# Rattus norvegicus Erf Ets2 repressor factor

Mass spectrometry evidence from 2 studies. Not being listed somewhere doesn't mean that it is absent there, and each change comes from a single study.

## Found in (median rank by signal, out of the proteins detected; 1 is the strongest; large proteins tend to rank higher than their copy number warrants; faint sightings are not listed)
• primitive heart tube | no. 4300 of 7100 (1 study)
• heart primordium | no. 4300 of 7200 (1 study)

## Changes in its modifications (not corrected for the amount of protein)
• T530 phosphorylation (D3ZJW0): cyclosporine A (3 days) vs saline vehicle — kidney of Wistar rats — 1.5× higher (n=4)